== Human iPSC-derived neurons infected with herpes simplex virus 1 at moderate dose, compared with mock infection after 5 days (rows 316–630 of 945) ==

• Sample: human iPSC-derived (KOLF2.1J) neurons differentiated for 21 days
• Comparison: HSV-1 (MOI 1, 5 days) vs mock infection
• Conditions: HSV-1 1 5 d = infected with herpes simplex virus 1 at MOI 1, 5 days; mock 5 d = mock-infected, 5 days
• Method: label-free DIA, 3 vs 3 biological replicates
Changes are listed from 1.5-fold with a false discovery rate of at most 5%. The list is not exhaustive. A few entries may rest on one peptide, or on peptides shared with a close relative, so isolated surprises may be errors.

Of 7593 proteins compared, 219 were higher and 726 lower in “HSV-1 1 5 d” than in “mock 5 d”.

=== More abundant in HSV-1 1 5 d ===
• MDN1 – Midasin — 1.6x, 3/3 agree
• CTBP2 – C-terminal-binding protein 2 — 1.6x, 3/3 agree
• MPHOSPH6 – M-phase phosphoprotein 6 — 1.6x, 3/3 agree
• SCAF4 – SR-related and CTD-associated factor 4 — 1.6x, 3/3 agree
• UBTF – Nucleolar transcription factor 1 — 1.6x, 3/3 agree
• SMARCA2/SMARCA4 – SWI/SNF-related matrix-associated actin-dependent regulator of chromatin subfamily A member 2 — 1.6x, 3/3 agree
• MYL6 – Myosin light polypeptide 6 — 1.6x, 3/3 agree
• LRRC8C – Volume-regulated anion channel subunit LRRC8C — 1.6x, 3/3 agree
• SMARCC1 – SWI/SNF complex subunit SMARCC1 — 1.6x, 3/3 agree
• BRF1 – Transcription factor IIIB 90 kDa subunit — 1.6x, 3/3 agree
• MATR3 – Matrin-3 — 1.6x, 3/3 agree
• PTDSS1 – Phosphatidylserine synthase 1 — 1.6x, 3/3 agree
• LAS1L – Ribosomal biogenesis protein LAS1L — 1.6x, 3/3 agree
• RPLP0 – Large ribosomal subunit protein uL10 — 1.6x, 3/3 agree
• HOOK3 – Protein Hook homolog 3 — 1.6x, 3/3 agree
• PEX5 – Peroxisomal targeting signal 1 receptor — 1.6x, 3/3 agree
• ERCC3 – General transcription and DNA repair factor IIH helicase/translocase subunit XPB — 1.6x, 3/3 agree
• HDAC1 – Histone deacetylase 1 — 1.6x, 3/3 agree
• RANBP1 – Ran-specific GTPase-activating protein — 1.6x, 3/3 agree
• NELFCD – Negative elongation factor C/D — 1.6x, 3/3 agree
• CPB1/CPA1 – Carboxypeptidase B — 1.6x, 3/3 agree
• RNF20 – E3 ubiquitin-protein ligase BRE1A — 1.6x, 3/3 agree
• SMARCB1 – SWI/SNF-related matrix-associated actin-dependent regulator of chromatin subfamily B member 1 — 1.6x, 3/3 agree
• NOL9 – Polynucleotide 5'-hydroxyl-kinase NOL9 — 1.6x, 3/3 agree
• SSR3 – Translocon-associated protein subunit gamma — 1.6x, 3/3 agree
• TRMT61A – tRNA (adenine(58)-N(1))-methyltransferase catalytic subunit TRMT61A — 1.6x, 3/3 agree
• SMARCAD1 – SWI/SNF-related matrix-associated actin-dependent regulator of chromatin subfamily A containing DEAD/H box 1 — 1.6x, 3/3 agree
• CAMK1 – Calcium/calmodulin-dependent protein kinase type 1 — 1.6x, 3/3 agree
• THOC1 – THO complex subunit 1 — 1.6x, 3/3 agree
• SYMPK – Symplekin — 1.6x, 3/3 agree
• DNAJC5 – DnaJ homolog subfamily C member 5 — 1.6x, 3/3 agree
• RPLP1 – Large ribosomal subunit protein P1 — 1.6x, 3/3 agree
• RTRAF – RNA transcription, translation and transport factor protein — 1.6x, 3/3 agree
• CHD1 – Chromodomain-helicase-DNA-binding protein 1 — 1.6x, 3/3 agree
• GATC – Glutamyl-tRNA(Gln) amidotransferase subunit C, mitochondrial — 1.6x, 3/3 agree
• ORC4 – Origin recognition complex subunit 4 — 1.6x, 3/3 agree
• OSTF1 – Osteoclast-stimulating factor 1 — 1.6x, 3/3 agree
• NCBP1 – Nuclear cap-binding protein subunit 1 — 1.6x, 3/3 agree
• CIAO2B – Cytosolic iron-sulfur assembly component 2B — 1.6x, 3/3 agree
• DESI1 – Desumoylating isopeptidase 1 — 1.6x, 3/3 agree
• RBM12B – RNA-binding protein 12B — 1.6x, 3/3 agree
• WASHC3 – WASH complex subunit 3 — 1.6x, 3/3 agree
• CHERP – Calcium homeostasis endoplasmic reticulum protein — 1.6x, 3/3 agree
• PFKFB4 – 6-phosphofructo-2-kinase/fructose-2,6-bisphosphatase 4 — 1.6x, 3/3 agree
• POLR1B – DNA-directed RNA polymerase I subunit RPA2 — 1.5x, 3/3 agree
• RPS4Y1 – Small ribosomal subunit protein eS4, Y isoform 1 — 1.5x, 3/3 agree
• THOC5 – THO complex subunit 5 — 1.5x, 3/3 agree
• TARBP2 – RISC-loading complex subunit TARBP2 — 1.5x, 3/3 agree
• NUP155 – Nuclear pore complex protein Nup155 — 1.5x, 3/3 agree
• TK1 – Thymidine kinase, cytosolic — 1.5x, 3/3 agree
• USP34 – Ubiquitin carboxyl-terminal hydrolase 34 — 1.5x, 3/3 agree
• ACBD6 – Acyl-CoA-binding domain-containing protein 6 — 1.5x, 3/3 agree
• FAM118B – Protein FAM118B — 1.5x, 3/3 agree
• YY2/YY1 – Transcription factor YY2 — 1.5x, 3/3 agree
• BACC1 – BPTF-associated chromatin complex component 1 — 1.5x, 3/3 agree
• CYB5B – Cytochrome b5 type B — 1.5x, 3/3 agree
• SCAF8 – SR-related and CTD-associated factor 8 — 1.5x, 3/3 agree
• POLA2 – DNA polymerase alpha subunit B — 1.5x, 3/3 agree
• PDS5A – Sister chromatid cohesion protein PDS5 homolog A — 1.5x, 3/3 agree
• OPTN – Optineurin — 1.5x, 3/3 agree
• CYB5A – Cytochrome b5 — 1.5x, 3/3 agree
• RCN2 – Reticulocalbin-2 — 1.5x, 3/3 agree
• COQ9 – Ubiquinone biosynthesis protein COQ9, mitochondrial — 1.5x, 3/3 agree
• COG6 – Conserved oligomeric Golgi complex subunit 6 — 1.5x, 3/3 agree
• KHSRP – Far upstream element-binding protein 2 — 1.5x, 3/3 agree
• NUP210 – Nuclear pore membrane glycoprotein 210 — 1.5x, 3/3 agree
• TAMM41 – Phosphatidate cytidylyltransferase, mitochondrial — 1.5x, 3/3 agree
• TMEM201 – Transmembrane protein 201 — 1.5x, 3/3 agree
• TTC1 – Tetratricopeptide repeat protein 1 — 1.5x, 3/3 agree
• INTS3 – Integrator complex subunit 3 — 1.5x, 3/3 agree
• THOC2 – THO complex subunit 2 — 1.5x, 3/3 agree
• PHF6 – PHD finger protein 6 — 1.5x, 3/3 agree
• RFC2 – Replication factor C subunit 2 — 1.5x, 3/3 agree
• NCOA5 – Nuclear receptor coactivator 5 — 1.5x, 3/3 agree
• XPO5 – Exportin-5 — 1.5x, 3/3 agree
• PUS7 – Pseudouridylate synthase 7 homolog — 1.5x, 3/3 agree
• CSTF2/CSTF2T – Cleavage stimulation factor subunit 2 — 1.5x, 3/3 agree
• ACACA – Acetyl-CoA carboxylase 1 — 1.5x, 3/3 agree
• PHKA1 – Phosphorylase b kinase regulatory subunit alpha, skeletal muscle isoform — 1.5x, 3/3 agree
• PLEKHJ1 – Pleckstrin homology domain-containing family J member 1 — 1.5x, 3/3 agree
• SRSF6 – Serine/arginine-rich splicing factor 6 — 1.5x, 3/3 agree
• TRRAP – Transformation/transcription domain-associated protein — 1.5x, 3/3 agree
• TRIM28 – Transcription intermediary factor 1-beta — 1.5x, 3/3 agree
• PPIG – Peptidyl-prolyl cis-trans isomerase G — 1.5x, 3/3 agree
• AKT2 – RAC-beta serine/threonine-protein kinase — 1.5x, 3/3 agree
• GABPA – GA-binding protein alpha chain — 1.5x, 3/3 agree
• IQGAP1 – Ras GTPase-activating-like protein IQGAP1 — 1.5x, 3/3 agree
• ZFTA – Zinc finger translocation-associated protein — 1.5x, 3/3 agree
• NIPSNAP3B/NIPSNAP3A – Protein NipSnap homolog 3B — 1.5x, 3/3 agree
• ADCY2 – Adenylate cyclase type 2 — 1.5x, 3/3 agree

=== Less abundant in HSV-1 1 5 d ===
• SIRPB1/SIRPA – Signal-regulatory protein beta-1 isoform 3 — 2.5x, 3/3 agree
• FYTTD1 – UAP56-interacting factor — 2.5x, 3/3 agree
• POLR2I – DNA-directed RNA polymerase II subunit RPB9 — 2.5x, 3/3 agree
• KIF1B – Kinesin-like protein KIF1B — 2.5x, 3/3 agree
• AKAP12 – A-kinase anchor protein 12 — 2.5x, 3/3 agree
• MTHFD2 – Bifunctional methylenetetrahydrofolate dehydrogenase/cyclohydrolase, mitochondrial — 2.5x, 3/3 agree
• RPS21 – Small ribosomal subunit protein eS21 — 2.5x, 3/3 agree
• SUMO4/SUMO2/SUMO3 – Small ubiquitin-related modifier 4 — 2.5x, 3/3 agree
• DNER – Delta and Notch-like epidermal growth factor-related receptor — 2.5x, 3/3 agree
• LRP1B – Low-density lipoprotein receptor-related protein 1B — 2.5x, 3/3 agree
• KCND3 – A-type voltage-gated potassium channel KCND3 — 2.5x, 3/3 agree
• CCDC9 – Coiled-coil domain-containing protein 9 — 2.4x, 2/2 agree
• CGGBP1 – CGG triplet repeat-binding protein 1 — 2.4x, 2/2 agree
• SARAF – Store-operated calcium entry-associated regulatory factor — 2.4x, 2/2 agree
• CNTNAP3B/CNTNAP3/CNTNAP4 – Contactin-associated protein-like 3B — 2.4x, 2/2 agree
• NRXN1 – Neurexin-1 — 2.4x, 3/3 agree
• ELAVL2 – ELAV-like protein 2 — 2.4x, 3/3 agree
• UIMC1 – BRCA1-A complex subunit RAP80 — 2.4x, 3/3 agree
• HCN3/HCN1/HCN4 – Potassium/sodium hyperpolarization-activated cyclic nucleotide-gated channel 3 — 2.4x, 3/3 agree
• CNTNAP5 – Contactin-associated protein-like 5 — 2.4x, 3/3 agree
• SLC6A9 – Sodium- and chloride-dependent glycine transporter 1 — 2.4x, 3/3 agree
• DAPK1 – Death-associated protein kinase 1 — 2.4x, 3/3 agree
• PTPRD – Receptor-type tyrosine-protein phosphatase delta — 2.4x, 3/3 agree
• POLR2D – DNA-directed RNA polymerase II subunit RPB4 — 2.4x, 2/2 agree
• LONP2 – Lon protease homolog 2, peroxisomal — 2.4x, 3/3 agree
• SCN2A – Sodium channel protein type 2 subunit alpha — 2.4x, 3/3 agree
• IFRD1 – Interferon-related developmental regulator 1 — 2.4x, 3/3 agree
• ISLR2 – Immunoglobulin superfamily containing leucine-rich repeat protein 2 — 2.4x, 3/3 agree
• SESN2/SESN3 – Sestrin-2 — 2.3x, 3/3 agree
• RPL29 – Large ribosomal subunit protein eL29 — 2.3x, 3/3 agree
• ARPP19 – cAMP-regulated phosphoprotein 19 — 2.3x, 3/3 agree
• TMSB4X – Thymosin beta-4 — 2.3x, 3/3 agree
• C19orf47 – Uncharacterized protein C19orf47 — 2.3x, 3/3 agree
• WARS1 – Tryptophan--tRNA ligase, cytoplasmic — 2.3x, 3/3 agree
• SHANK2 – SH3 and multiple ankyrin repeat domains protein 2 — 2.3x, 3/3 agree
• TCEAL5/TCEAL3 – Transcription elongation factor A protein-like 5 — 2.3x, 3/3 agree
• NLGN2 – Neuroligin-2 — 2.3x, 3/3 agree
• LNX2 – Ligand of Numb protein X 2 — 2.3x, 2/2 agree
• C11orf98 – Uncharacterized protein C11orf98 — 2.3x, 3/3 agree
• FAM107B – Protein FAM107B — 2.3x, 3/3 agree
• PITHD1 – PITH domain-containing protein 1 — 2.3x, 3/3 agree
• VASH2 – Tubulinyl-Tyr carboxypeptidase 2 — 2.3x, 3/3 agree
• MAGI1 – Membrane-associated guanylate kinase, WW and PDZ domain-containing protein 1 — 2.3x, 3/3 agree
• CLMN – Calmin — 2.3x, 2/2 agree
• KCNB1 – Potassium voltage-gated channel subfamily B member 1 — 2.3x, 3/3 agree
• APP – Amyloid-beta precursor protein — 2.3x, 3/3 agree
• MYCBP2 – E3 ubiquitin-protein ligase MYCBP2 — 2.3x, 3/3 agree
• SUMO1/SUMO1P1 – Small ubiquitin-related modifier 1 — 2.3x, 3/3 agree
• PUDP – Pseudouridine-5'-phosphatase — 2.3x, 3/3 agree
• ZNF428 – Zinc finger protein 428 — 2.3x, 3/3 agree
• CTSB – Cathepsin B — 2.2x, 3/3 agree
• CARMIL2 – Capping protein, Arp2/3 and myosin-I linker protein 2 — 2.2x, 3/3 agree
• PPP1R2 – Protein phosphatase inhibitor 2 — 2.2x, 3/3 agree
• ASNS – Asparagine synthetase [glutamine-hydrolyzing] — 2.2x, 3/3 agree
• SORCS1 – VPS10 domain-containing receptor SorCS1 — 2.2x, 2/2 agree
• TBCA – Tubulin-specific chaperone A — 2.2x, 3/3 agree
• PCDH10 – Protocadherin-10 — 2.2x, 3/3 agree
• ZKSCAN1 – Zinc finger protein with KRAB and SCAN domains 1 — 2.2x, 3/3 agree
• RTN1 – Reticulon-1 — 2.2x, 3/3 agree
• DNAJC8 – DnaJ homolog subfamily C member 8 — 2.2x, 3/3 agree
• APBB1 – Amyloid beta precursor protein binding family B member 1 — 2.2x, 3/3 agree
• BOD1L1 – Biorientation of chromosomes in cell division protein 1-like 1 — 2.2x, 3/3 agree
• PSPH – Phosphoserine phosphatase — 2.2x, 3/3 agree
• TCEAL3 – Transcription elongation factor A protein-like 3 — 2.2x, 3/3 agree
• MAGED4 – Melanoma-associated antigen D4 — 2.2x, 3/3 agree
• PEBP1 – Phosphatidylethanolamine-binding protein 1 — 2.2x, 3/3 agree
• RPL36 – Large ribosomal subunit protein eL36 — 2.2x, 3/3 agree
• DDAH1 – N(G),N(G)-dimethylarginine dimethylaminohydrolase 1 — 2.2x, 3/3 agree
• PRRC2A – Protein PRRC2A — 2.2x, 3/3 agree
• RPS19 – Small ribosomal subunit protein eS19 — 2.2x, 3/3 agree
• CLIP3 – CAP-Gly domain-containing linker protein 3 — 2.2x, 3/3 agree
• MATCAP1 – Microtubule-associated tyrosine carboxypeptidase 1 — 2.2x, 3/3 agree
• ALDOC – Fructose-bisphosphate aldolase C — 2.2x, 3/3 agree
• PCDHAC2 – Protocadherin alpha-C2 — 2.2x, 3/3 agree
• CALB1 – Calbindin — 2.2x, 3/3 agree
• ACYP1 – Acylphosphatase-1 — 2.2x, 3/3 agree
• SLC25A33 – Solute carrier family 25 member 33 — 2.2x, 3/3 agree
• HEXIM1 – Protein HEXIM1 — 2.2x, 3/3 agree
• GRIA1 – Glutamate receptor 1 — 2.2x, 3/3 agree
• SMNDC1 – Survival of motor neuron-related-splicing factor 30 — 2.1x, 2/2 agree
• ZC2HC1A – Zinc finger C2HC domain-containing protein 1A — 2.1x, 3/3 agree
• SEZ6L – Seizure 6-like protein — 2.1x, 3/3 agree
• ARG2 – Arginase-2, mitochondrial — 2.1x, 3/3 agree
• AK5 – Adenylate kinase isoenzyme 5 — 2.1x, 3/3 agree
• RIT1 – GTP-binding protein Rit1 — 2.1x, 3/3 agree
• TECTA – Alpha-tectorin — 2.1x, 3/3 agree
• TMPO – Lamina-associated polypeptide 2, isoforms beta/gamma — 2.1x, 3/3 agree
• LIMCH1 – LIM and calponin homology domains-containing protein 1 — 2.1x, 3/3 agree
• TRAF3IP1 – TRAF3-interacting protein 1 — 2.1x, 2/2 agree
• R3HDM4 – R3H domain-containing protein 4 — 2.1x, 3/3 agree
• FNBP1 – Formin-binding protein 1 — 2.1x, 3/3 agree
• ZNF330 – Zinc finger protein 330 — 2.1x, 3/3 agree
• MRPL54 – Large ribosomal subunit protein mL54 — 2.1x, 3/3 agree
• UTP14A – U3 small nucleolar RNA-associated protein 14 homolog A — 2.1x, 3/3 agree
• SPECC1L – Cytospin-A — 2.1x, 3/3 agree
• ATOX1 – Copper transport protein ATOX1 — 2.1x, 3/3 agree
• TSC22D1 – TSC22 domain family protein 1 — 2.1x, 2/2 agree
• SOD1 – Superoxide dismutase [Cu-Zn] — 2.1x, 3/3 agree
• ARMCX4 – Armadillo repeat-containing X-linked protein 4 — 2.1x, 2/2 agree
• SPINT2 – Kunitz-type protease inhibitor 2 — 2.1x, 3/3 agree
• APBB3 – Amyloid-beta A4 precursor protein-binding family B member 3 — 2.1x, 3/3 agree
• MDP1 – Magnesium-dependent phosphatase 1 — 2.1x, 3/3 agree
• APC2 – Adenomatous polyposis coli protein 2 — 2.1x, 3/3 agree
• C6orf89 – Bombesin receptor-activated protein C6orf89 — 2.1x, 3/3 agree
• CCDC177 – Coiled-coil domain-containing protein 177 — 2.1x, 3/3 agree
• CREB1/ATF1 – Cyclic AMP-responsive element-binding protein 1 — 2.1x, 3/3 agree
• ADGRL1 – Adhesion G protein-coupled receptor L1 — 2.1x, 3/3 agree
• UBE2V2 – Ubiquitin-conjugating enzyme E2 variant 2 — 2.1x, 3/3 agree
• CALB2 – Calretinin — 2.1x, 3/3 agree
• NFASC – Neurofascin — 2.1x, 3/3 agree
• SEMA4B – Semaphorin-4B — 2.1x, 3/3 agree
• NEB/NEBL – Nebulin — 2.1x, 3/3 agree
• SEMA7A – Semaphorin-7A — 2.1x, 2/2 agree
• DCC – Netrin receptor DCC — 2.1x, 3/3 agree
• LUC7L – Putative RNA-binding protein Luc7-like 1 — 2.1x, 3/3 agree
• RAB43 – Ras-related protein Rab-43 — 2.1x, 3/3 agree
• YBX2 – Y-box-binding protein 2 — 2.1x, 3/3 agree
• ARFGAP1 – ADP-ribosylation factor GTPase-activating protein 1 — 2x, 3/3 agree
• SNCB – Beta-synuclein — 2x, 2/2 agree
• NECAP1 – Adaptin ear-binding coat-associated protein 1 — 2x, 3/3 agree
• MRPS33 – Small ribosomal subunit protein mS33 — 2x, 3/3 agree
• RBP1 – Retinol-binding protein 1 — 2x, 3/3 agree
• BSN – Protein bassoon — 2x, 3/3 agree
• PPP1R9B – Neurabin-2 — 2x, 3/3 agree
• PDAP1 – 28 kDa heat- and acid-stable phosphoprotein — 2x, 3/3 agree
• GRB2 – Growth factor receptor-bound protein 2 — 2x, 3/3 agree
• NUFIP2 – FMR1-interacting protein NUFIP2 — 2x, 3/3 agree
• RPS15 – Small ribosomal subunit protein uS19 — 2x, 3/3 agree
• FTH1 – Ferritin heavy chain — 2x, 3/3 agree
• PML – Protein PML — 2x, 3/3 agree
• NLGN3 – Neuroligin-3 — 2x, 3/3 agree
• JAK2 – Tyrosine-protein kinase JAK2 — 2x, 3/3 agree
• ABRACL – Costars family protein ABRACL — 2x, 3/3 agree
• QSOX1 – Sulfhydryl oxidase 1 — 2x, 3/3 agree
• SEMA4C – Semaphorin-4C — 2x, 3/3 agree
• MORF4L2 – Mortality factor 4-like protein 2 — 2x, 3/3 agree
• GPT2 – Alanine aminotransferase 2 — 2x, 3/3 agree
• MPDZ – Multiple PDZ domain protein — 2x, 2/2 agree
• CLIP2 – CAP-Gly domain-containing linker protein 2 — 2x, 3/3 agree
• WWP1/WWP2 – NEDD4-like E3 ubiquitin-protein ligase WWP1 — 2x, 3/3 agree
• PCDH1 – Protocadherin-1 — 2x, 3/3 agree
• PRNP – Major prion protein — 2x, 3/3 agree
• CSTB – Cystatin-B — 2x, 3/3 agree
• PPP1R18 – Phostensin — 2x, 3/3 agree
• IRS2 – Insulin receptor substrate 2 — 2x, 3/3 agree
• PREPL – Prolyl endopeptidase-like — 2x, 3/3 agree
• UFM1 – Ubiquitin-fold modifier 1 — 2x, 3/3 agree
• SERINC1 – Serine incorporator 1 — 2x, 3/3 agree
• ZER1 – Protein zer-1 homolog — 2x, 3/3 agree
• BID – BH3-interacting domain death agonist — 2x, 3/3 agree
• NRXN2 – Neurexin-2 — 2x, 3/3 agree
• MRPL40 – Large ribosomal subunit protein mL40 — 2x, 3/3 agree
• ONECUT2/ONECUT3/ONECUT1 – One cut domain family member 2 — 2x, 3/3 agree
• PPT1 – Palmitoyl-protein thioesterase 1 — 2x, 3/3 agree
• AMFR – E3 ubiquitin-protein ligase AMFR — 2x, 3/3 agree
• GLOD4 – Glyoxalase domain-containing protein 4 — 2x, 3/3 agree
• SLC39A6 – Zinc transporter ZIP6 — 2x, 3/3 agree
• SELENOW – Selenoprotein W — 2x, 2/2 agree
• PLCL2 – Inactive phospholipase C-like protein 2 — 2x, 3/3 agree
• SV2B – Synaptic vesicle glycoprotein 2B — 2x, 3/3 agree
• NTRK3/NTRK2 – NT-3 growth factor receptor — 2x, 3/3 agree
• SCN4A/SCN1A/SCN8A/… – Sodium channel protein type 4 subunit alpha — 2x, 3/3 agree
• GABRG2 – Gamma-aminobutyric acid receptor subunit gamma-2 — 2x, 3/3 agree
• ENOPH1 – Enolase-phosphatase E1 — 2x, 3/3 agree
• DDRGK1 – DDRGK domain-containing protein 1 — 2x, 3/3 agree
• IREB2 – Iron-responsive element-binding protein 2 — 2x, 3/3 agree
• MPPED2 – Metallophosphoesterase MPPED2 — 2x, 3/3 agree
• SCN3B – Sodium channel regulatory subunit beta-3 — 1.9x, 3/3 agree
• ANO5 – Anoctamin-5 — 1.9x, 3/3 agree
• ROBO1 – Roundabout homolog 1 — 1.9x, 3/3 agree
• FKBP1A – Peptidyl-prolyl cis-trans isomerase FKBP1A — 1.9x, 3/3 agree
• EPDR1 – Mammalian ependymin-related protein 1 — 1.9x, 3/3 agree
• CTH – Cystathionine gamma-lyase — 1.9x, 3/3 agree
• TAB3 – TGF-beta-activated kinase 1 and MAP3K7-binding protein 3 — 1.9x, 3/3 agree
• LAMP2 – Lysosome-associated membrane glycoprotein 2 — 1.9x, 3/3 agree
• DDTL/DDT – D-dopachrome decarboxylase-like protein — 1.9x, 3/3 agree
• TPBGL – Trophoblast glycoprotein-like — 1.9x, 3/3 agree
• PPP1R1C – Protein phosphatase 1 regulatory subunit 1C — 1.9x, 3/3 agree
• SPTBN1 – Spectrin beta chain, non-erythrocytic 1 — 1.9x, 3/3 agree
• PTP4A1 – Protein tyrosine phosphatase type IVA 1 — 1.9x, 3/3 agree
• COCH – Cochlin — 1.9x, 3/3 agree
• STAT3 – Signal transducer and activator of transcription 3 — 1.9x, 3/3 agree
• PCNP – PEST proteolytic signal-containing nuclear protein — 1.9x, 3/3 agree
• PLCL1 – Inactive phospholipase C-like protein 1 — 1.9x, 3/3 agree
• HDDC2 – 5'-deoxynucleotidase HDDC2 — 1.9x, 3/3 agree
• VHL – von Hippel-Lindau disease tumor suppressor — 1.9x, 2/2 agree
• LONRF2 – LON peptidase N-terminal domain and RING finger protein 2 — 1.9x, 3/3 agree
• LRIG2 – Leucine-rich repeats and immunoglobulin-like domains protein 2 — 1.9x, 3/3 agree
• HIC2 – Hypermethylated in cancer 2 protein — 1.9x, 3/3 agree
• ATP6AP2 – Renin receptor — 1.9x, 3/3 agree
• CDC42EP4 – Cdc42 effector protein 4 — 1.9x, 3/3 agree
• LRRC24 – Leucine-rich repeat-containing protein 24 — 1.9x, 3/3 agree
• PALM – Paralemmin-1 — 1.9x, 3/3 agree
• TPP1 – Tripeptidyl-peptidase 1 — 1.9x, 3/3 agree
• VIM – Vimentin — 1.9x, 3/3 agree
• THAP11 – THAP domain-containing protein 11 — 1.9x, 3/3 agree
• HIGD1C/HIGD1A – HIG1 domain family member 1C — 1.9x, 2/2 agree
• NSFL1C – NSFL1 cofactor p47 — 1.9x, 3/3 agree
• C5orf22 – UPF0489 protein C5orf22 — 1.9x, 3/3 agree
• BIRC2 – Baculoviral IAP repeat-containing protein 2 — 1.9x, 3/3 agree
• SHFL – Shiftless antiviral inhibitor of ribosomal frameshifting protein — 1.9x, 2/2 agree
• PCLO – Protein piccolo — 1.9x, 3/3 agree
• SPATA2 – Spermatogenesis-associated protein 2 — 1.9x, 3/3 agree
• RNF149 – E3 ubiquitin-protein ligase RNF149 — 1.9x, 3/3 agree
• EFHD2 – EF-hand domain-containing protein D2 — 1.9x, 3/3 agree
• TXNL4A – Thioredoxin-like protein 4A — 1.9x, 3/3 agree
• UBE2V1 – Ubiquitin-conjugating enzyme E2 variant 1 — 1.9x, 3/3 agree
• ZNF445 – Zinc finger protein 445 — 1.9x, 3/3 agree
• VPS72 – Vacuolar protein sorting-associated protein 72 homolog — 1.9x, 3/3 agree
• ELP6 – Elongator complex protein 6 — 1.9x, 2/2 agree
• CUTA – Protein CutA — 1.9x, 3/3 agree
• FKBP3 – Peptidyl-prolyl cis-trans isomerase FKBP3 — 1.9x, 3/3 agree
• LYSMD1/LYSMD2 – LysM and putative peptidoglycan-binding domain-containing protein 1 — 1.9x, 3/3 agree
• UBE2K – Ubiquitin-conjugating enzyme E2 K — 1.9x, 3/3 agree
• ZC3H4 – Zinc finger CCCH domain-containing protein 4 — 1.9x, 3/3 agree
• REEP5 – Receptor expression-enhancing protein 5 — 1.9x, 3/3 agree
• RIMBP2 – RIMS-binding protein 2 — 1.9x, 3/3 agree
• PARK7 – Parkinson disease protein 7 — 1.8x, 3/3 agree
• HMGN4 – High mobility group nucleosome-binding domain-containing protein 4 — 1.8x, 3/3 agree
• FLYWCH1/FLYWCH2 – FLYWCH-type zinc finger-containing protein 1 — 1.8x, 3/3 agree
• TCOF1 – Treacle protein — 1.8x, 3/3 agree
• SLIRP – SRA stem-loop-interacting RNA-binding protein, mitochondrial — 1.8x, 3/3 agree
• PHF3 – PHD finger protein 3 — 1.8x, 3/3 agree
• MMTAG2 – Multiple myeloma tumor-associated protein 2 — 1.8x, 3/3 agree
• KIF26B/KIF26A – Kinesin-like protein KIF26B — 1.8x, 3/3 agree